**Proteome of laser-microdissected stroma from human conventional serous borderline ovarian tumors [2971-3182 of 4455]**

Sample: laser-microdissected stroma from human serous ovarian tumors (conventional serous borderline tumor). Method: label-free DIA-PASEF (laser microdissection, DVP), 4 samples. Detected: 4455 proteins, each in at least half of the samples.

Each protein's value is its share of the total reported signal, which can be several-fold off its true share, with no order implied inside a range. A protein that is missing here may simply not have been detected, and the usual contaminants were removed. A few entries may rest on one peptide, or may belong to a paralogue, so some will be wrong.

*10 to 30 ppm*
Gene,Name
A2ML1,Alpha-2-macroglobulin-like protein 1
ABCB6,ATP-binding cassette sub-family B member 6
ABCD4,Lysosomal cobalamin transporter ABCD4
ABI2,Abl interactor 2
ABRAXAS1,BRCA1-A complex subunit Abraxas 1
ABRAXAS2,BRISC complex subunit Abraxas 2
ACADSB,"Short/branched chain specific acyl-CoA dehydrogenase, mitochondrial"
ACBD3,Golgi resident protein GCP60
ACOX1,Peroxisomal acyl-coenzyme A oxidase 1
ADO,2-aminoethanethiol dioxygenase
AGK,"Acylglycerol kinase, mitochondrial"
AK4,"Adenylate kinase 4, mitochondrial"
AKAP13,A-kinase anchor protein 13
AKT1,RAC-alpha serine/threonine-protein kinase
ALDH3B1,Aldehyde dehydrogenase family 3 member B1
ALDH4A1,"Delta-1-pyrroline-5-carboxylate dehydrogenase, mitochondrial"
ANKHD1,Ankyrin repeat and KH domain-containing protein 1
ANPEP,Aminopeptidase N
ARHGAP17,Rho GTPase-activating protein 17
ARHGAP45,Rho GTPase-activating protein 45
ARMT1,Damage-control phosphatase ARMT1
ASCC2,Activating signal cointegrator 1 complex subunit 2
ASH2L,Set1/Ash2 histone methyltransferase complex subunit ASH2
ASTN2,Astrotactin-2
B2M,Beta-2-microglobulin
B3GAT3,Galactosylgalactosylxylosylprotein 3-beta-glucuronosyltransferase 3
BACC1,BPTF-associated chromatin complex component 1
BAG3,BAG family molecular chaperone regulator 3
BCAT1,"Branched-chain-amino-acid aminotransferase, cytosolic"
BET1L,BET1-like protein
BRD4,Bromodomain-containing protein 4
BTF3,Transcription factor BTF3
CASP3,Caspase-3
CAV2,Caveolin-2
CBX1,Chromobox protein homolog 1
CD9,CD9 antigen
CDC73,Parafibromin
CDKN2C,Cyclin-dependent kinase 4 inhibitor C
CERS2,Ceramide synthase 2
CIAO2B,Cytosolic iron-sulfur assembly component 2B
CLIP2,CAP-Gly domain-containing linker protein 2
CMTM3,CKLF-like MARVEL transmembrane domain-containing protein 3
CNOT2,CCR4-NOT transcription complex subunit 2
COA3,"Cytochrome c oxidase assembly factor 3 homolog, mitochondrial"
COG5,Conserved oligomeric Golgi complex subunit 5
CPD,Carboxypeptidase D
CPSF3,Cleavage and polyadenylation specificity factor subunit 3
CRNKL1,Crooked neck-like protein 1
CTBS,Di-N-acetylchitobiase
CUX1,Protein CASP
DAB2IP,Disabled homolog 2-interacting protein
DCTPP1,dCTP pyrophosphatase 1
DDX47,Probable ATP-dependent RNA helicase DDX47
DHX29,ATP-dependent RNA helicase DHX29
DIS3,Exosome complex exonuclease RRP44
DLG2,Disks large homolog 2
DNAJC5,DnaJ homolog subfamily C member 5
DYSF,Dysferlin
EGFR,Epidermal growth factor receptor
EI24,Etoposide-induced protein 2.4 homolog
EIF4G3,Eukaryotic translation initiation factor 4 gamma 3
EIPR1,EARP and GARP complex-interacting protein 1
ELK1,ETS domain-containing protein Elk-1
EMC8,ER membrane protein complex subunit 8
ENOPH1,Enolase-phosphatase E1
ENPP6,Glycerophosphocholine cholinephosphodiesterase ENPP6
ENTPD1,Ectonucleoside triphosphate diphosphohydrolase 1
ENY2,Transcription and mRNA export factor ENY2
EXOC5,Exocyst complex component 5
EXOSC10,Exosome complex component 10
EXOSC4,Exosome complex component RRP41
EXOSC5,Exosome complex component RRP46
FHIP2A,FHF complex subunit HOOK interacting protein 2A
FNDC3B,Fibronectin type III domain-containing protein 3B
GGH,Gamma-glutamyl hydrolase
GGT5,Glutathione hydrolase 5 proenzyme
GIPC1,PDZ domain-containing protein GIPC1
GMDS,"GDP-mannose 4,6 dehydratase"
GNG10/DNAJC25,Guanine nucleotide-binding protein G(I)/G(S)/G(O) subunit gamma-10
GOLGA3,Golgin subfamily A member 3
GOLGA4,Golgin subfamily A member 4
GOPC,Golgi-associated PDZ and coiled-coil motif-containing protein
GRWD1,Glutamate-rich WD repeat-containing protein 1
GSDMD,Gasdermin-D
GSDME,Gasdermin-E
GTF2A2,Transcription initiation factor IIA subunit 2
GTF2B,Transcription initiation factor IIB
GTF3C4,General transcription factor 3C polypeptide 4
GZMK,Granzyme K
HABP2,Factor VII-activating protease
HBG1,Hemoglobin subunit gamma-1
HIP1,Huntingtin-interacting protein 1
HMG20A,High mobility group protein 20A
HMGN5,High mobility group nucleosome-binding domain-containing protein 5
HOOK3,Protein Hook homolog 3
HSD3B7,3 beta-hydroxysteroid dehydrogenase type 7
HSPBP1,Hsp70-binding protein 1
IDUA,Alpha-L-iduronidase
IGKV1-17,Immunoglobulin kappa variable 1-17
IGKV6-21,Immunoglobulin kappa variable 6-21
IPO8,Importin-8
ITPR2,"Inositol 1,4,5-trisphosphate-gated calcium channel ITPR2"
ITSN2,Intersectin-2
KCTD21/KCTD1,BTB/POZ domain-containing protein KCTD21
KLC4,Kinesin light chain 4
KPNA1,Importin subunit alpha-5
LLGL1,Lethal(2) giant larvae protein homolog 1
LMAN2L,VIP36-like protein
LRRFIP2,Leucine-rich repeat flightless-interacting protein 2
LTBP4,Latent-transforming growth factor beta-binding protein 4
LUC7L3,Luc7-like protein 3
LUZP1,Leucine zipper protein 1
LYPLAL1,Lysophospholipase-like protein 1
MAD2L1,Mitotic spindle assembly checkpoint protein MAD2A
MAPKAPK2,MAP kinase-activated protein kinase 2
MCC,Colorectal mutant cancer protein
MMP2,72 kDa type IV collagenase
MRPL43,Large ribosomal subunit protein mL43
MRPS23,Small ribosomal subunit protein mS23
MTOR,Serine/threonine-protein kinase mTOR
MYO3B,Myosin-IIIb
NADSYN1,Glutamine-dependent NAD(+) synthetase
NAGLU,Alpha-N-acetylglucosaminidase
NCEH1,Neutral cholesterol ester hydrolase 1
NCF1B/NCF1C/NCF1,Putative neutrophil cytosol factor 1B
NCKIPSD,NCK-interacting protein with SH3 domain
NCOR2,Nuclear receptor corepressor 2
NDUFA8,NADH dehydrogenase [ubiquinone] 1 alpha subcomplex subunit 8
NEDD4,E3 ubiquitin-protein ligase NEDD4
NEFM,Neurofilament medium polypeptide
NELFCD,Negative elongation factor C/D
NEMF,Ribosome quality control complex subunit NEMF
NHERF1,Na(+)/H(+) exchange regulatory cofactor NHE-RF1
NOL9,Polynucleotide 5'-hydroxyl-kinase NOL9
NQO2,Ribosyldihydronicotinamide dehydrogenase [quinone]
NUDT16L1,Tudor-interacting repair regulator protein
NUP35,Nucleoporin NUP35
NUP50,Nuclear pore complex protein Nup50
OAS2,2'-5'-oligoadenylate synthase 2
OSBPL8,Oxysterol-binding protein-related protein 8
OXCT1,"Succinyl-CoA:3-ketoacid coenzyme A transferase 1, mitochondrial"
PAPOLA,Poly(A) polymerase alpha
PCSK6,Proprotein convertase subtilisin/kexin type 6
PDE12,"2',5'-phosphodiesterase 12"
PDLIM2,PDZ and LIM domain protein 2
PGLYRP1,Peptidoglycan recognition protein 1
PGM2L1,"Glucose 1,6-bisphosphate synthase"
PLCG1,"1-phosphatidylinositol 4,5-bisphosphate phosphodiesterase gamma-1"
PLD1,Phospholipase D1
PLOD2,"Procollagen-lysine,2-oxoglutarate 5-dioxygenase 2"
POGLUT2,Protein O-glucosyltransferase 2
PPP1R12C,Protein phosphatase 1 regulatory subunit 12C
PPP1R14A,Protein phosphatase 1 regulatory subunit 14A
PPP1R2,Protein phosphatase inhibitor 2
PPP3R1,Calcineurin subunit B type 1
PRPF38A,Pre-mRNA-splicing factor 38A
PRPF39,Pre-mRNA-processing factor 39
PRRC2A,Protein PRRC2A
PSMD4,26S proteasome non-ATPase regulatory subunit 4
PTPN6,Tyrosine-protein phosphatase non-receptor type 6
PTPRA,Receptor-type tyrosine-protein phosphatase alpha
PURB,Transcriptional regulator protein Pur-beta
PYCR1,"Pyrroline-5-carboxylate reductase 1, mitochondrial"
RAB27A,Ras-related protein Rab-27A
RAB4A,Ras-related protein Rab-4A
RAP1GDS1,Rap1 GTPase-GDP dissociation stimulator 1
RASIP1,Ras-interacting protein 1
RCOR3,REST corepressor 3
RHOT2,Mitochondrial Rho GTPase 2
RIN3,Ras and Rab interactor 3
RNF40,E3 ubiquitin-protein ligase BRE1B
RPAP3,RNA polymerase II-associated protein 3
S100A16,Protein S100-A16
SARS2,"Serine--tRNA ligase, mitochondrial"
SCARF2,Scavenger receptor class F member 2
SDSL,Serine dehydratase-like
SELENOM,Selenoprotein M
SH3D19,SH3 domain-containing protein 19
SHPK,Sedoheptulokinase
SLC27A3,Long-chain fatty acid transport protein 3
SLC2A3/SLC2A14,"Solute carrier family 2, facilitated glucose transporter member 3"
SLC39A6,Zinc transporter ZIP6
SLC4A1,Band 3 anion transport protein
SMPD1,Sphingomyelin phosphodiesterase
SPATS2L,SPATS2-like protein
SPN,Leukosialin
STK24,Serine/threonine-protein kinase 24
STRN,Striatin
SYNJ2BP,Synaptojanin-2-binding protein
TAX1BP3,Tax1-binding protein 3
TBC1D17,TBC1 domain family member 17
TBC1D4,TBC1 domain family member 4
TBK1,Serine/threonine-protein kinase TBK1
TCAF1,TRPM8 channel-associated factor 1
TGFB1,Transforming growth factor beta-1 proprotein
TGFB1I1,Transforming growth factor beta-1-induced transcript 1 protein
THEMIS2,Protein THEMIS2
TJP2,Tight junction protein 2
TMEM115,Transmembrane protein 115
TMT1A,Thiol S-methyltransferase TMT1A
TNPO3,Transportin-3
TPBG,Trophoblast glycoprotein
TPT1,Translationally-controlled tumor protein
TRPM2,Transient receptor potential cation channel subfamily M member 2
TUBGCP2,Gamma-tubulin complex component 2
UBE2K,Ubiquitin-conjugating enzyme E2 K
UCHL5,Ubiquitin carboxyl-terminal hydrolase isozyme L5
USP10,Ubiquitin carboxyl-terminal hydrolase 10
VPS26C,Vacuolar protein sorting-associated protein 26C
WDR12,Ribosome biogenesis protein WDR12
WDR81,WD repeat-containing protein 81
YY2/YY1,Transcription factor YY2